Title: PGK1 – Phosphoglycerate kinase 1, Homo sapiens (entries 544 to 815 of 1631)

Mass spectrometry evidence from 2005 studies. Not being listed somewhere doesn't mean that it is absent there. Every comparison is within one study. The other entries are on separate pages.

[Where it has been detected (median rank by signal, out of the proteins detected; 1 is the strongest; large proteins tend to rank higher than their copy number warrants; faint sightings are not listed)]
• K562 cells; #84 of 5900 (24 studies, middle half 39 to 140)
• tubulointerstitium; #39 of 1300 (1 study)
• peripheral blood AML blasts; #81 of 5500 (1 study)
• CHME3 cells; #67 of 3800 (1 study)
• pancreatic islets; #75 of 4700 (3 studies, 30 to 100)
• LGG275 astrocytoma cells; #80 of 5300 (1 study)
• H1944 cells; #57 of 2700 (1 study)
• left ventricle myocardium; #57 of 2700 (3 studies, 53 to 240)
• skeletal muscle; #51 of 2100 (17 studies, middle half 37 to 55)
• iPSC-derived cardiomyocytes; #76 of 4600 (8 studies, middle half 54 to 110)
• JHOC-5 cells; #92 of 6900 (2 studies, 71 to 110)
• infrarenal aorta; #54 of 2300 (1 study)
• neural stem cells; #100 of 8400 (2 studies, 58 to 150)
• HEK293A cells; #74 of 4400 (1 study)
• OVSAHO cells; #79 of 5000 (1 study)
• LPS141 cells; #92 of 6600 (1 study)
• colon submucosa/wall; #62 of 3000 (1 study)
• RMG-1 cells; #57 of 2500 (1 study)
• HFF-1 cells (Homo sapiens with Monkeypox virus); #63 of 3000 (1 study)
• SUIT-2.028 cells; #48 of 1700 (1 study)
• iPSC-derived cardiomyocyte differentiation culture; #76 of 4400 (1 study)
• triple-negative breast cancer cells; #55 of 2300 (1 study)
• MSTO-211H spheroids; #22 of 360 (1 study)
• bone marrow mesenchymal stem cells; #73 of 4000 (3 studies, 43 to 130)
• ascending colon; #55 of 2300 (1 study)
• C3A cells; #68 of 3400 (1 study)
• ileum; #69 of 3500 (1 study)
• H1688 cells; #54 of 2200 (1 study)
• blood platelets; #51 of 1900 (3 studies, 42 to 98)
• dental pulp stem cells; #77 of 4400 (1 study)
• cerebellar cortex; #40 of 1100 (2 studies, 14 to 65)
• lymph node perfusate; #45 of 1500 (1 study)
• HPDE cells; #59 of 2500 (1 study)
• lung; #65 of 3100 (11 studies, middle half 48 to 83)
• Huh7 xenograft tumor (Homo sapiens with Mus musculus); #78 of 4400 (1 study)
• iris; #62 of 2800 (1 study)
• cancer cell lines; #98 of 6900 (2 studies, 56 to 140)
• hESC-derived organoids; #100 of 7200 (1 study)
• SK-N-SH cells (Homo sapiens with West Nile virus); #67 of 3200 (1 study)
• prefrontal cortex; #48 of 1600 (3 studies, 12 to 51)
• skeletal muscle organoids; #36 of 920 (1 study)
• ERα-CALUX cells; #82 of 4700 (1 study)
• B-ALL cells; #51 of 1800 (1 study)
• KYSE-270 cells; #110 of 8300 (1 study)
• SK-N-SH cells (Homo sapiens with Japanese encephalitis virus); #68 of 3200 (1 study)
• endometrial stromal cells; #43 of 1300 (1 study)
• upper respiratory tract swabs (Homo sapiens with Severe acute respiratory syndrome coronavirus 2); #42 of 1200 (1 study)
• intervertebral disc (Homo sapiens with Mycobacterium tuberculosis); #45 of 1400 (1 study)
• medulloblastoma tumor; #110 of 8300 (1 study)
• tear fluid and conjunctival cells; #40 of 1100 (1 study)
• skin fibroblasts; #76 of 3900 (10 studies, middle half 47 to 110)
• Burkitt lymphoma tumor; #85 of 4900 (1 study)
• bone marrow mesenchymal stromal cells; #85 of 4800 (2 studies, 23 to 150)
• oral squamous cell carcinoma; #83 of 4600 (1 study)
• BeWo b30 cells; #78 of 4000 (1 study)
• cerebral cortex; #84 of 4600 (6 studies, 31 to 160)
• glomerulus; #47 of 1400 (5 studies, 36 to 90)
• urinary bladder; #68 of 3100 (2 studies, 32 to 100)
• Hs 578T cells; #93 of 5600 (2 studies, 90 to 96)
• ChiPS4 cells; #77 of 3900 (1 study)
• colon; #74 of 3500 (10 studies, middle half 62 to 80)
• esophagus; #66 of 2800 (6 studies, 39 to 240)
• coronary artery endothelial cells; #78 of 3900 (4 studies, 55 to 190)
• 451Lu cells; #79 of 4000 (1 study)
• pancreas; #75 of 3600 (6 studies, 56 to 160)
• air-liquid interface bronchial epithelial cultures (Homo sapiens with Rhinovirus C); #55 of 1900 (1 study)
• HD-MB03 cells; #83 of 4300 (2 studies, 44 to 120)
• RD cells; #110 of 7700 (2 studies, 90 to 130)
• HK-2 cells; #86 of 4600 (2 studies, 75 to 98)
• induced neurons; #98 of 5900 (5 studies, 17 to 140)
• DKFZ-BT66 cells; #97 of 5700 (1 study)
• entorhinal cortex; #89 of 4800 (1 study)
• cardiac microtissue; #74 of 3300 (1 study)
• honeycomb cyst airway; #77 of 3500 (1 study)
• circulating osteoprogenitor cells; #70 of 2900 (1 study)
• prostate; #66 of 2500 (5 studies, 48 to 150)
• iPS cells; #76 of 3400 (5 studies, 46 to 120)
• bone marrow reticulocytes; #55 of 1700 (1 study)
• dental pulp; #39 of 870 (1 study)
• olfactory bulb; #73 of 3000 (2 studies, 37 to 110)
• hepatocyte spheroids; #75 of 3200 (3 studies, 11 to 100)
• UM-UC-3 cells; #86 of 4100 (2 studies, 72 to 99)
• D283 Med cells; #130 of 9600 (1 study)
• trophoblast stem cells; #96 of 5200 (2 studies, 59 to 130)
• neuroblastoma cells; #53 of 1600 (3 studies, 38 to 70)
• iPSC-derived neural stem cells; #52 of 1500 (1 study)
• MCF7-TR cells; #48 of 1300 (1 study)
• lung adenocarcinoma cells; #100 of 5600 (3 studies, 99 to 200)
• iPSC-derived cardioids; #91 of 4600 (1 study)
• jejunal mucosa; #110 of 6400 (1 study)
• pancreatic tumor stroma; #59 of 1900 (1 study)
• gingival crevicular fluid (Homo sapiens with microbial community); #67 of 2500 (1 study)
• cortical neurons; #63 of 2200 (1 study)
• DKFZ-BT40 cells; #100 of 5600 (1 study)
• HPNE cells; #70 of 2600 (2 studies, 46 to 93)
• intrahepatic cholangiocarcinoma cell lines; #70 of 2700 (1 study)
• TIG-3 cells; #110 of 6700 (1 study)
• mitral valve; #74 of 3000 (1 study)
• jejunal enterocytes; #110 of 6200 (1 study)
• stratum corneum; #81 of 3500 (1 study)
• liver; #94 of 4700 (21 studies, middle half 77 to 140)
• neural stem cell spheroids; #71 of 2600 (1 study)
• OVCAR-3 cells; #120 of 7300 (3 studies, 32 to 130)
• substantia nigra; #79 of 3200 (4 studies, 39 to 110)
• blastocyst; #110 of 5800 (1 study)
• kidney cortex; #78 of 3100 (3 studies, 13 to 100)
• uterine fluid; #69 of 2400 (1 study)
• proximal tubular epithelial cells; #110 of 6400 (1 study)
• spleen; #80 of 3200 (1 study)
• thyroid; #62 of 1900 (3 studies, 37 to 160)
• urothelial tumor cells; #86 of 3700 (1 study)
• SW1710 cells; #71 of 2500 (1 study)
• thoracic aorta; #120 of 6800 (1 study)
• SW1463 cells; #130 of 8600 (1 study)
• white matter; #64 of 2000 (6 studies, 27 to 240)
• SK-N-SH cells; #82 of 3300 (1 study)
• SGBS preadipocytes; #73 of 2600 (1 study)
• trophectoderm-like cells; #130 of 8600 (1 study)
• neural retina; #41 of 810 (1 study)
• AGS cells; #100 of 5300 (3 studies, 59 to 110)
• Patu-T cells; #76 of 2800 (1 study)
• RT-112 cells; #74 of 2600 (2 studies, 51 to 96)
• HFE145 cells; #71 of 2400 (1 study)
• brain microvascular endothelial cells; #100 of 4900 (5 studies, 75 to 110)
• colon mucosa; #91 of 3700 (4 studies, 38 to 100)
• Flp-In T-REx 293 cells; #140 of 8300 (1 study)
• myospheres; #74 of 2500 (1 study)
• Huh7 cells (Homo sapiens with Severe acute respiratory syndrome coronavirus 2); #110 of 5900 (2 studies, 49 to 180)
• reticulocytes; #51 of 1200 (1 study)
• SCC13 cells; #99 of 4400 (1 study)
• bone marrow mesenchymal progenitor cells; #89 of 3500 (1 study)
• DAOY cells; #120 of 5900 (2 studies, 93 to 140)
• iPSC-derived neural stem cells (Homo sapiens with Dengue virus); #59 of 1500 (1 study)
• HEK293T cells (Homo sapiens with Severe acute respiratory syndrome coronavirus 2); #110 of 5200 (1 study)
• liver sinusoidal endothelial cells; #130 of 6800 (1 study)
• metastatic tumor; #70 of 2100 (1 study)
• SaOS-2 cells; #110 of 5400 (2 studies, 20 to 210)
• ES-2 cells; #110 of 4800 (1 study)
• red blood cells; #34 of 490 (9 studies, middle half 18 to 35)
• AML cells; #120 of 6000 (3 studies, 3 to 180)
• mammary xenograft tumor (Homo sapiens with Mus musculus); #140 of 8100 (1 study)
• primary hepatocytes; #110 of 4900 (3 studies, 94 to 120)
• iPSC-derived astrocytes; #130 of 6800 (4 studies, 72 to 330)
• endometrial organoids; #51 of 1100 (1 study)
• umbilical vein endothelial cells; #100 of 4100 (6 studies, 34 to 110)
• K029A cells; #130 of 6600 (1 study)
• testis; #98 of 3900 (2 studies, 91 to 100)
• embryonic stem cells; #130 of 7100 (6 studies, 48 to 320)
• BT-20 cells; #120 of 6000 (2 studies, 100 to 150)
• outer annulus fibrosus; #62 of 1500 (1 study)
• MKN45 cells; #79 of 2400 (1 study)
• maternal-fetal contact region; #56 of 1200 (1 study)
• middle temporal gyrus; #92 of 3200 (1 study)
• HGEK-16 gingival keratinocytes (Homo sapiens with Aggregatibacter aphrophilus); #93 of 3300 (1 study)
• placenta; #65 of 1600 (3 studies, 56 to 69)
• HGEK-16 gingival keratinocytes (Homo sapiens with Aggregatibacter actinomycetemcomitans); #94 of 3300 (1 study)
• prostate cancer cells; #110 of 4500 (4 studies, 12 to 210)
• vestibular schwannoma; #38 of 530 (1 study)
• interventricular septum; #120 of 5400 (1 study)
• NLF cells; #99 of 3600 (1 study)
• blood; #51 of 950 (3 studies, 43 to 81)
• NCI-H23 cells; #120 of 5400 (2 studies, 30 to 220)
• bladder cancer cell lines; #120 of 4900 (1 study)
• Huh7 cells (Homo sapiens with SARS coronavirus); #140 of 6500 (1 study)
• anus; #85 of 2600 (1 study)
• urothelial tumoroids; #100 of 3800 (1 study)
• KKU-100 cells; #19 of 130 (1 study)
• thrombus; #71 of 1800 (2 studies, 57 to 85)
• breast cell lines; #82 of 2300 (1 study)
• placental villi (Homo sapiens with Zika virus); #96 of 3200 (1 study)
• SEM cells; #150 of 8100 (1 study)
• astrocytes; #110 of 4000 (3 studies, 99 to 180)
• internal thoracic artery endothelial cells; #94 of 3000 (1 study)
• nasal secretions; #64 of 1400 (1 study)
• meninges; #90 of 2800 (2 studies, 35 to 150)
• gingival fibroblasts (Homo sapiens with Human alphaherpesvirus 1); #120 of 5200 (1 study)
• HGEK-16 gingival keratinocytes; #96 of 3100 (1 study)
• vertebra; #130 of 5700 (1 study)
• H292 cells; #71 of 1700 (1 study)
• MO3.13 cells; #74 of 1800 (4 studies, 49 to 370)
• HEL cells; #130 of 5500 (1 study)
• liver spheroids; #110 of 3700 (2 studies, 96 to 120)
• breast; #83 of 2300 (6 studies, 61 to 160)
• hepatocyte-like cells; #100 of 3300 (1 study)
• leukocytes; #52 of 880 (1 study)
• testicular peritubular cells; #89 of 2600 (2 studies, 55 to 120)
• SF188 cells; #93 of 2800 (1 study)
• cervix; #38 of 460 (1 study)
• diffuse intrinsic pontine glioma cells; #91 of 2600 (1 study)
• right atrial appendage; #110 of 3900 (1 study)
• iPSC-derived skeletal muscle cells; #61 of 1200 (1 study)
• Expi293F cells; #100 of 3400 (1 study)
• mesangial cells; #150 of 6800 (1 study)
• colorectal adenoma; #130 of 5200 (2 studies, 120 to 140)
• decidua; #79 of 1900 (1 study)
• NIH:OVCAR-3 cells; #130 of 4900 (1 study)
• endothelial cells; #95 of 2700 (2 studies, 70 to 120)
• frontal lobe; #100 of 3000 (1 study)
• IGROV1 cells; #140 of 5200 (1 study)
• sensorimotor cortex; #110 of 3200 (1 study)
• heart; #94 of 2400 (6 studies, 42 to 160)
• EA.hy926 cells; #170 of 7900 (2 studies, 96 to 240)
• skin; #84 of 1900 (16 studies, middle half 68 to 120)
• ocular surface; #77 of 1600 (1 study)
• Huh7 cells; #160 of 6500 (14 studies, middle half 88 to 260)
• CuFi-5 cells; #120 of 3700 (1 study)
• subcutaneous adipose tissue; #110 of 3100 (4 studies, 83 to 110)
• femoral artery; #120 of 3600 (1 study)
• seminal vesicle; #83 of 1800 (1 study)
• OMM2.3 cells; #110 of 3300 (1 study)
• epidermal keratinocytes; #110 of 2900 (3 studies, 55 to 410)
• placental villi; #110 of 3200 (1 study)
• differentiated neurons; #110 of 3200 (1 study)
• adipocytes; #120 of 3700 (2 studies)
• hepatic progenitor cells; #120 of 3400 (1 study)
• gingival crevicular fluid; #59 of 880 (1 study)
• white blood cells; #92 of 2100 (2 studies, 35 to 150)
• hCMEC/D3 cells; #150 of 5500 (2 studies, 99 to 200)
• visceral adipose tissue; #95 of 2300 (3 studies, 80 to 95)
• SCaBER cells; #150 of 5400 (1 study)
• KURAMOCHI cells; #140 of 5100 (1 study)
• melanoma tumor; #100 of 2700 (1 study)
• esophageal epithelium; #100 of 2500 (1 study)
• mature scar; #76 of 1400 (1 study)
• MDA-MB-435 cells; #91 of 2000 (1 study)
• iPSC-derived neural stem cells (Homo sapiens with Zika virus); #79 of 1500 (1 study)
• craniopharyngioma; #120 of 3600 (1 study)
• macrophages; #120 of 3600 (2 studies, 28 to 220)
• valve interstitial cells; #180 of 7600 (1 study)
• IMR-32 cells; #120 of 3200 (1 study)
• iPSC-derived podocytes; #120 of 3400 (1 study)
• PEO1 cells; #160 of 6300 (1 study)
• small intestine epithelium; #62 of 890 (1 study)
• motor cortex; #120 of 3000 (1 study)
• carotid atherosclerotic plaque; #120 of 3000 (2 studies, 60 to 170)
• small airway; #110 of 2600 (1 study)
• C-33 A cells; #79 of 1400 (1 study)
• lung alveoli; #88 of 1700 (1 study)
• breast lobules; #65 of 900 (1 study)
• tear fluid; #99 of 2100 (8 studies, middle half 58 to 110)
• HSMM-C3 cells; #140 of 4100 (1 study)
• Purkinje cells; #130 of 3400 (1 study)
• carotid artery; #78 of 1200 (2 studies, 59 to 96)
• HGEK-16 gingival keratinocytes (Homo sapiens with Aggregatibacter aphrophilus with Aggregatibacter actinomycetemcomitans); #130 of 3300 (1 study)
• HCC38 cells; #69 of 960 (1 study)
• BT12 cells; #110 of 2400 (1 study)
• aortic valve; #140 of 3800 (1 study)
• hepatocytes; #130 of 3500 (7 studies, 18 to 370)
• Huh7 cells (Homo sapiens with Poliovirus); #96 of 1800 (1 study)
• fibroblastic foci; #100 of 2000 (2 studies, 90 to 110)
• fibroblasts; #170 of 5700 (6 studies, 64 to 480)
• epiretinal membrane; #78 of 1200 (1 study)
• CA1 region of hippocampus; #170 of 5300 (1 study)
• transplanted colon organoids; #160 of 4700 (1 study)
• hematopoietic stem cells; #140 of 3500 (1 study)
• sonicate fluid; #100 of 1900 (2 studies, 81 to 120)
• VM-Cub-1 cells; #120 of 2400 (1 study)
• ileal surface epithelium; #77 of 1100 (1 study)
• mural thrombus; #99 of 1700 (1 study)
• epithelium overlying fibroblastic foci; #120 of 2500 (1 study)
• uterosacral ligament; #71 of 870 (1 study)
• epidermis; #92 of 1400 (4 studies, 49 to 110)
• myocardium; #130 of 2800 (1 study)
• spinal cord; #69 of 820 (1 study)
• hepatic stellate cells; #190 of 6400 (1 study)
• inner annulus fibrosus; #75 of 970 (1 study)
• NBL-S cells; #150 of 3900 (1 study)
• kidney stone; #49 of 400 (1 study)
• colon goblet cells; #200 of 6800 (1 study)
• NP/inner annulus fibrosus; #78 of 990 (1 study)
• ovary; #150 of 3600 (2 studies, 140 to 160)
• menstrual blood-derived mesenchymal stem cells; #89 of 1300 (1 study)